Title: Proteome of whole Salmonella Typhimurium 14028s cells grown in LB at 20 °C (rows 1–330 of 660)

Wild-type Salmonella enterica serovar Typhimurium strain 14028s was grown in rich LB broth at 20 °C, a room-temperature condition well below the 37 °C of its mammalian hosts. Cells were harvested in late-log phase and lysed whole in urea. The study asks how the bacterium's protein content adapts to growth temperatures it meets outside the host, such as on produce or during food storage.

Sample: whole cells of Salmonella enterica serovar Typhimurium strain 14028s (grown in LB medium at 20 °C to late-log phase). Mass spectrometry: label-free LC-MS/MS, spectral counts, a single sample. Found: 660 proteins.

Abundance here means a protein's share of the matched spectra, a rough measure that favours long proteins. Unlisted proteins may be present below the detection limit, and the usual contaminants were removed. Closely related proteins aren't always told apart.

Rank,Gene name,Protein name,Abundance (ppm)
1,tuf1_1,Elongation factor Tu,28000
2,groL,Chaperonin GroEL,24000
3,mdh,Malate dehydrogenase,18000
4,F0D14_04650,Amino acid ABC transporter substrate-binding protein,17000
5,CVB07_05305,ABC transporter substrate-binding protein,16000
6,DK093_23240,Flagellin,15000
7,G1H51_09780,Glyceraldehyde-3-phosphate dehydrogenase,12000
8,pckA,Phosphoenolpyruvate carboxykinase (ATP),12000
9,oppA,Periplasmic oligopeptide-binding protein OppA,12000
10,mglB,D-galactose/methyl-galactoside binding periplasmic protein MglB,12000
11,G1E63_21965,30S ribosomal protein S1,11000
12,E2856_01670,DNA-binding protein,11000
13,AH079_17390,Lysine/arginine/ornithine-binding periplasmic protein,10000
14,tig,Trigger factor,10000
15,sucD,Succinate--CoA ligase,9400
16,fusA,Elongation factor G,9300
17,atpD,ATP synthase subunit beta,9000
18,tsf,Elongation factor Ts,8700
19,eno,Enolase,8600
20,rplI,Large ribosomal subunit protein bL9,8100
21,ridA,2-iminobutanoate/2-iminopropanoate deaminase,8100
22,pgk,Phosphoglycerate kinase,7800
23,osmY_2,Osmotically-inducible protein Y,7700
24,icd,Isocitrate dehydrogenase,7600
25,atpA,ATP synthase subunit alpha,7500
26,DRU74_05935,sn-glycerol-3-phosphate-binding periplasmic protein UgpB,6600
27,DRU74_04680,Glutamine-binding periplasmic protein,6400
28,dnaK_2,Chaperone protein DnaK,6400
29,hisJ,Histidine ABC transporter substrate-binding protein HisJ,6400
30,cysK,Cysteine synthase,6000
31,rpsE,Small ribosomal subunit protein uS5,5900
32,A5895_06260,UPF0337 protein YjbJ,5800
33,fbaA,Fructose-bisphosphate aldolase,5700
34,malE,Maltodextrin-binding protein,5700
35,DUQ85_08565,PTS system glucose-specific EIIA component,5500
36,lpdA,Dihydrolipoyl dehydrogenase,5500
37,hupA,DNA-binding protein HU-alpha,5300
38,rplA,Large ribosomal subunit protein uL1,5300
39,DK093_19225,Ribose import binding protein RbsB,5200
40,sucC,Succinate--CoA ligase,5200
41,rpmE,Large ribosomal subunit protein bL31,5100
42,DM051_24845,Peptidyl-prolyl cis-trans isomerase,5000
43,rpsB,Small ribosomal subunit protein uS2,5000
44,glyA_2,Serine hydroxymethyltransferase,4900
45,rpoA,DNA-directed RNA polymerase subunit alpha,4700
46,rpsJ,Small ribosomal subunit protein uS10,4500
47,rpsF,Small ribosomal subunit protein bS6,4400
48,rplF,Large ribosomal subunit protein uL6,4400
49,rpsH,Small ribosomal subunit protein uS8,4400
50,S308_09360,DUF1471 domain-containing protein,4400
51,DUQ85_14835,Superoxide dismutase,4300
52,G9C40_000645,DUF1471 domain-containing protein,4000
53,ahpC,Alkyl hydroperoxide reductase C,4000
54,pnp,Polyribonucleotide nucleotidyltransferase,4000
55,rplU,Large ribosomal subunit protein bL21,4000
56,rplC,Large ribosomal subunit protein uL3,4000
57,GB506_05875,Aldehyde dehydrogenase family protein,3900
58,DRU74_18850,Alkyl hydroperoxide reductase protein C22,3600
59,DAX63_011380,Ferritin-like domain-containing protein,3600
60,rplD,Large ribosomal subunit protein uL4,3500
61,rpsQ,Small ribosomal subunit protein uS17,3500
62,DLR06_18260,Universal stress protein F,3500
63,gnd,"6-phosphogluconate dehydrogenase, decarboxylating",3500
64,ndk,Nucleoside diphosphate kinase,3400
65,ppiB,Peptidyl-prolyl cis-trans isomerase,3400
66,hupB,DNA-binding protein HU-beta,3200
67,artI,Arginine ABC transporter ATP-binding protein,3200
68,atpG,ATP synthase gamma chain,3200
69,DSG96_17670,Potassium binding protein Kbp,3200
70,DSF98_05965,asparaginase,3100
71,rplY,Large ribosomal subunit protein bL25,3100
72,rplL,Large ribosomal subunit protein bL12,3100
73,adk,Adenylate kinase,3100
74,iscU,Iron-sulfur cluster assembly scaffold protein IscU,3000
75,rplK,Large ribosomal subunit protein uL11,3000
76,cap_1,Catabolite activator protein,2900
77,frr,Ribosome-recycling factor,2900
78,rplJ,Large ribosomal subunit protein uL10,2900
79,fabI,Enoyl-[acyl-carrier-protein] reductase,2900
80,gcvT,Aminomethyltransferase,2900
81,gpmA,"2,3-bisphosphoglycerate-dependent phosphoglycerate mutase",2900
82,tpx,Thiol peroxidase,2900
83,cspA,Cold-shock protein,2900
84,sitA,Iron/manganese ABC transporter substrate-binding protein SitA,2800
85,talB,Transaldolase,2800
86,AGQ90_13455,Fumarate hydratase class I,2700
87,cysP,Sulfate ABC transporter substrate-binding protein,2700
88,adhP,alcohol dehydrogenase,2700
89,rplE,Large ribosomal subunit protein uL5,2700
90,rfbH,Lipopolysaccharide biosynthesis protein RfbH,2700
91,ptsL_1,PTS system mannose-specific EIIAB component,2700
92,nusA,Transcription termination/antitermination protein NusA,2600
93,uspA_1,Universal stress protein A,2600
94,rpmC,Large ribosomal subunit protein uL29,2600
95,acnB,Aconitate hydratase B,2600
96,skp,Chaperone protein Skp,2500
97,accB,Biotin carboxyl carrier protein of acetyl-CoA carboxylase,2500
98,tpiA,Triosephosphate isomerase,2500
99,GB037_07130,Sulfate-binding protein,2500
100,treA_1,Periplasmic trehalase,2400
101,D4Z17_13890,DUF1889 family protein,2400
102,ftsZ,Cell division protein FtsZ,2400
103,wrbA,Flavoprotein WrbA,2300
104,ucpA,Oxidoreductase UcpA,2300
105,AHU48_08890,Glutamate dehydrogenase,2300
106,bcp,thioredoxin-dependent peroxiredoxin,2300
107,DAY03_25150,Maltose operon protein MalM,2300
108,rplO,Large ribosomal subunit protein uL15,2200
109,AH079_17270,3-oxoacyl-[acyl-carrier-protein] synthase 1,2200
110,atpC,ATP synthase epsilon chain,2200
111,DM051_10065,Autoinducer 2-binding protein LsrB,2200
112,dksA_2,DnaK suppressor protein,2200
113,ompR,DNA-binding dual transcriptional regulator OmpR,2200
114,accA,Acetyl-coenzyme A carboxylase carboxyl transferase subunit alpha,2200
115,DUR27_01480,Pyruvate kinase,2200
116,arcA_1,Global response regulator,2100
117,slyD,Peptidyl-prolyl cis-trans isomerase,2100
118,yaeH,UPF0325 protein YaeH,2100
119,fliY_1,L-cystine-binding protein TcyJ,2100
120,purA,Adenylosuccinate synthetase,2100
121,ppiA,Peptidyl-prolyl cis-trans isomerase,2000
122,proX_1,Glycine betaine-binding periplasmic protein,2000
123,surA_2,Chaperone SurA,2000
124,rfaD,ADP-L-glycero-D-manno-heptose-6-epimerase,2000
125,lolA,Outer-membrane lipoprotein carrier protein,2000
126,A5895_09885,Glutathione hydrolase proenzyme,2000
127,deoC,Deoxyribose-phosphate aldolase,1900
128,fadA,3-ketoacyl-CoA thiolase,1900
129,ppa,Inorganic pyrophosphatase,1900
130,degQ,peptidase Do,1900
131,ssb1,Single-stranded DNA-binding protein,1800
132,kdsA,2-dehydro-3-deoxyphosphooctonate aldolase,1800
133,DSF98_12390,YncE family protein,1800
134,tolB,Tol-Pal system protein TolB,1800
135,uspA,Universal stress protein,1800
136,lsrF,"3-hydroxy-5-phosphonooxypentane-2,4-dione thiolase",1800
137,rplR,Large ribosomal subunit protein uL18,1800
138,minD,Septum site-determining protein MinD,1800
139,sodCII,Superoxide dismutase,1800
140,AGQ90_05480,YtfJ family protein,1800
141,csrA,Translational regulator CsrA,1800
142,F1J57_20850,Periplasmic chaperone Spy,1700
143,fklB,Peptidyl-prolyl cis-trans isomerase,1700
144,RU46_11755,Bifunctional glucose-1-phosphatase/inositol phosphatase,1700
145,AIE18_06620,Phosphofructokinase,1600
146,DM051_18440,DUF883 domain-containing protein,1600
147,atpH,ATP synthase subunit delta,1600
148,astC,Acetylornithine/succinyldiaminopimelate aminotransferase,1600
149,rplW,Large ribosomal subunit protein uL23,1600
150,ribH,"6,7-dimethyl-8-ribityllumazine synthase",1600
151,ptsH_2,Phosphocarrier protein HPr,1600
152,dsbC_1,Thiol:disulfide interchange protein,1600
153,sucB,Dihydrolipoyllysine-residue succinyltransferase component of 2-oxoglutarate dehydrogenase complex,1600
154,garR_2,2-hydroxy-3-oxopropionate reductase,1500
155,DUQ85_21215,Ribosome hibernation promoting factor,1500
156,cybC,Soluble cytochrome b562,1500
157,yghA,Uncharacterized oxidoreductase YghA,1500
158,AH079_06985,5-aminovalerate transaminase,1500
159,psiF,Phosphate starvation-inducible protein PsiF,1500
160,rho,Transcription termination factor Rho,1500
161,mlaC,Intermembrane phospholipid transport system binding protein MlaC,1500
162,pstS,Phosphate-binding protein PstS,1400
163,gcvH,Glycine cleavage system H protein,1400
164,rpsP,Small ribosomal subunit protein bS16,1400
165,rpsK,Small ribosomal subunit protein uS11,1400
166,F9P26_10585,General stress protein,1400
167,yajQ,Nucleotide-binding protein YajQ,1400
168,guaB,Inosine-5'-monophosphate dehydrogenase,1400
169,AIE18_04955,CoA-binding protein,1400
170,potD,Putrescine-binding periplasmic protein,1400
171,DM051_10835,Oxygen-insensitive NAD(P)H nitroreductase,1400
172,grxC,Glutaredoxin,1400
173,DRU74_02615,"2,5-didehydrogluconate reductase DkgA",1400
174,AH079_02560,UTP--glucose-1-phosphate uridylyltransferase,1400
175,F1J57_02150,ABC transporter substrate-binding protein,1400
176,glyA_1,Serine hydroxymethyltransferase,1400
177,uspG,Universal stress protein UspG,1400
178,nanA,N-acetylneuraminate lyase,1400
179,galF,UTP--glucose-1-phosphate uridylyltransferase,1400
180,A0A379V037,Phosphopentomutase,1400
181,rplV,Large ribosomal subunit protein uL22,1400
182,astB,N-succinylarginine dihydrolase,1400
183,rpiA,Ribose-5-phosphate isomerase A,1400
184,ihfA,Integration host factor subunit alpha,1400
185,AH079_21730,Succinate dehydrogenase flavoprotein subunit,1400
186,accC,Biotin carboxylase,1400
187,glnA,Glutamine synthetase,1300
188,fur,Ferric uptake regulation protein,1300
189,DAX73_09130,Thiol:disulfide interchange protein,1300
190,rpsC,Small ribosomal subunit protein uS3,1300
191,grpE,Protein GrpE,1300
192,infB_2,Translation initiation factor IF-2,1200
193,fabG,3-oxoacyl-[acyl-carrier-protein] reductase,1200
194,trxA,Thioredoxin,1200
195,nusG,Transcription termination/antitermination protein NusG,1200
196,pepD,Cytosol non-specific dipeptidase,1200
197,rpsD_1,Small ribosomal subunit protein uS4,1200
198,ackA,Acetate kinase,1200
199,clpX,ATP-dependent Clp protease ATP-binding subunit ClpX,1200
200,raiA,Ribosomal subunit interface protein,1200
201,hslU,ATP-dependent protease ATPase subunit HslU,1200
202,prs,Ribose-phosphate pyrophosphokinase,1200
203,grxD,Glutaredoxin,1200
204,sucA,2-oxoglutarate dehydrogenase E1 component,1200
205,kbl,2-amino-3-ketobutyrate coenzyme A ligase,1200
206,purD,Phosphoribosylamine--glycine ligase,1200
207,ushA,Bifunctional UDP-sugar hydrolase/5'-nucleotidase,1200
208,potF,Putrescine-binding periplasmic protein,1200
209,rpoZ,DNA-directed RNA polymerase subunit omega,1200
210,pgk_2,Phosphoglycerate kinase,1200
211,maeB,NADP-dependent malic enzyme,1200
212,DRU74_19115,Acetyltransferase component of pyruvate dehydrogenase complex,1100
213,A5895_24455,"dTDP-4-dehydrorhamnose 3,5-epimerase",1100
214,recA,Protein RecA,1100
215,E2856_01775,Manganese catalase family protein,1100
216,btuE,Thioredoxin/glutathione peroxidase BtuE,1100
217,DAX73_07955,Tripartite tricarboxylate transporter substrate binding protein,1100
218,cspD,Cold shock-like protein CspD,1100
219,G1G82_07865,3-oxoacyl-[acyl-carrier-protein] synthase 2,1100
220,yciE,Protein YciE,1100
221,secB,Protein-export protein SecB,1100
222,cspE,Cold shock-like protein CspE,1100
223,proC,Pyrroline-5-carboxylate reductase,1100
224,phoH,Protein PhoH,1100
225,sdhB,Succinate dehydrogenase iron-sulfur subunit,1100
226,mreB,Cell shape-determining protein MreB,1000
227,rpsG,Small ribosomal subunit protein uS7,1000
228,fabD,Malonyl CoA-acyl carrier protein transacylase,1000
229,A5895_09805,Leucine ABC transporter subunit substrate-binding protein LivK,1000
230,astD,N-succinylglutamate 5-semialdehyde dehydrogenase,1000
231,rplQ,Large ribosomal subunit protein bL17,1000
232,efp,Elongation factor P,1000
233,luxS,S-ribosylhomocysteine lyase,1000
234,glpK,Glycerol kinase,1000
235,argS,Arginine--tRNA ligase,1000
236,pykA_3,Pyruvate kinase,1000
237,AHU48_13020,Fructose-bisphosphate aldolase class 1,1000
238,rplN,Large ribosomal subunit protein uL14,960
239,yggX,Probable Fe(2+)-trafficking protein,960
240,gsiB,Glutathione-binding protein GsiB,960
241,ychF,Ribosome-binding ATPase YchF,960
242,sra,Stationary-phase-induced ribosome-associated protein,960
243,glnQ,Glutamine ABC transporter ATP-binding protein GlnQ,960
244,ptsI,Phosphoenolpyruvate-protein phosphotransferase,960
245,pepQ_2,Proline dipeptidase,960
246,sodC1,Superoxide dismutase,960
247,G1E64_06540,Virulence transcriptional regulatory protein PhoP,960
248,AHU48_03095,Alcohol dehydrogenase,960
249,purC,Phosphoribosylaminoimidazole-succinocarboxamide synthase,960
250,yeeX,Pole-localizer protein TmaR,960
251,G1H51_04155,S-(hydroxymethyl)glutathione dehydrogenase,960
252,G1H51_10465,Glutathione reductase,890
253,ydfG,NADP-dependent 3-hydroxy acid dehydrogenase YdfG,890
254,astA,Arginine N-succinyltransferase,890
255,cpdB,"2',3'-cyclic-nucleotide 2'-phosphodiesterase/3'-nucleotidase",890
256,erpA,Iron-sulfur cluster insertion protein ErpA,890
257,G1G82_07690,Glutaredoxin 2,890
258,SBOV39431,Quinone reductase,890
259,ybaB,Nucleoid-associated protein YbaB,890
260,rmf,Ribosome modulation factor,890
261,dapA,4-hydroxy-tetrahydrodipicolinate synthase,890
262,fbp,"Fructose-1,6-bisphosphatase class 1",890
263,pyrB,Aspartate carbamoyltransferase,890
264,prpB,2-methylisocitrate lyase,890
265,dadX,Alanine racemase,890
266,rplE_1,Large ribosomal subunit protein uL5,890
267,ompA,Outer membrane protein A,890
268,iscS,Cysteine desulfurase IscS,820
269,rpmD,Large ribosomal subunit protein uL30,820
270,dksA,RNA polymerase-binding transcription factor DksA,820
271,DAX73_07980,NADP-dependent succinate-semialdehyde dehydrogenase I,820
272,aroK,Shikimate kinase 1,820
273,DUQ85_19120,Class B acid phosphatase,820
274,nagB,Glucosamine-6-phosphate deaminase,820
275,glnB,Nitrogen regulatory protein P-II 1,820
276,G2927_18030,NADPH:quinone reductase,820
277,AXN36_20605,Uridine phosphorylase,820
278,iscA,Iron-binding protein IscA,820
279,ubiK,Ubiquinone biosynthesis accessory factor UbiK,820
280,himD,Integration host factor subunit beta,820
281,rpsO,Small ribosomal subunit protein uS15,820
282,tdh_2,L-threonine 3-dehydrogenase,820
283,NCTC129_01387,Protein ybeL,820
284,osmE_1,Osmotically inducible lipoprotein E,820
285,tldD,Protease TldD,820
286,G9C40_003982,DUF2594 family protein,820
287,typA,Large ribosomal subunit assembly factor BipA,750
288,AXT19_20375,KHG/KDPG aldolase,750
289,eco,Ecotin,750
290,dld,Quinone-dependent D-lactate dehydrogenase,750
291,DRY32_03945,Superoxide dismutase,750
292,yaiE,Pyrimidine/purine nucleoside phosphorylase,750
293,C9E94_13895,NADH-quinone oxidoreductase,750
294,ydjA,Putative NAD(P)H nitroreductase,750
295,mtnN,5'-methylthioadenosine/S-adenosylhomocysteine nucleosidase,750
296,F9Q54_11045,Insulinase family protein,750
297,xthA,Exodeoxyribonuclease III,750
298,yniC,Hexitol phosphatase B,750
299,rpsI,Small ribosomal subunit protein uS9,750
300,yidA,Sugar phosphatase YidA,750
301,cheY,Chemotaxis protein CheY,750
302,rplS,Large ribosomal subunit protein bL19,750
303,nfuA,Fe/S biogenesis protein NfuA,750
304,dsbA,Thiol:disulfide interchange protein,750
305,rpsM,Small ribosomal subunit protein uS13,750
306,DAX73_18700,GrxA family glutaredoxin,750
307,F3P74_08630,Glycerol-3-phosphate dehydrogenase,750
308,AHU48_23630,Prophage protein,680
309,sseA,Sulfurtransferase,680
310,rplM,Large ribosomal subunit protein uL13,680
311,minE,Cell division topological specificity factor,680
312,gmhA,Phosphoheptose isomerase,680
313,AGQ90_10120,Peptidyl-prolyl cis-trans isomerase C,680
314,gpt,Xanthine-guanine phosphoribosyltransferase,680
315,fumC,Fumarate hydratase class II,680
316,AXO93_00375,Peptide ABC transporter substrate-binding protein,680
317,upp,Uracil phosphoribosyltransferase,680
318,DRY32_20695,2-methylcitrate dehydratase,680
319,glnS,Glutamine--tRNA ligase,680
320,serS,Serine--tRNA ligase,680
321,nadE,NH(3)-dependent NAD(+) synthetase,680
322,sspA,Stringent starvation protein A,680
323,aceE,Pyruvate dehydrogenase E1 component,680
324,SBOV18801,Conserved domain protein,680
325,G1H61_22230,ParA family protein,680
326,tktA_2,Transketolase,680
327,degP,peptidase Do,680
328,acs,Acetyl-coenzyme A synthetase,680
329,glpQ,glycerophosphodiester phosphodiesterase,680
330,sbmC,DNA gyrase inhibitor,620

Translation factors (EF-Tu, EF-G, EF-Ts), GroEL and glycolytic and TCA-cycle enzymes lead the list, as expected for a growing bacterium. Periplasmic substrate-binding proteins for oligopeptides, galactose, histidine, basic amino acids, maltodextrin and ribose also rank high, along with phosphoenolpyruvate carboxykinase; this fits cells drawing on amino acids and peptides in LB by late-log phase. Flagellin is among the most abundant proteins, so flagella are still being made at this temperature.